Title: Metabolites identified in polar extracts of Agaricus subrufescens strain ABZ mushrooms

Agaricus subrufescens, sometimes called the almond mushroom, is a culinary and medicinal species grown commercially. Fruiting bodies of the commercial strain ABZ, grown both outdoors and indoors, were dried and powdered. The polar fraction of a water, methanol and methyl tert-butyl ether extraction was analysed by liquid chromatography with high-resolution tandem mass spectrometry in positive ion mode. Compounds were named by matching their fragment spectra to reference libraries.

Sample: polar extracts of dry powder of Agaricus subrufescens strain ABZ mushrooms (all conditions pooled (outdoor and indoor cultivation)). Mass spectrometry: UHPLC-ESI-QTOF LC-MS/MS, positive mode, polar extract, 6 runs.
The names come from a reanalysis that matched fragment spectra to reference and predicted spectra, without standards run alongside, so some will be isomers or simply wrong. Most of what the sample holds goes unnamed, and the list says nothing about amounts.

name	runs seen in
N6-Succinyladenosine	5/6
Phenylalanine	5/6
Nicotinamide	3/6
Tyrosine	3/6
N6-Succinyl-AMP	2/6

One of the matches, N6-succinyl-AMP (adenylosuccinate), is an intermediate of purine nucleotide synthesis, the step between IMP and AMP; another, N6-succinyladenosine, is its dephosphorylated nucleoside. The aromatic amino acids phenylalanine and tyrosine and the vitamin B3 form nicotinamide were also matched. This is a short list of library matches and leaves out most of the mushroom's major metabolites.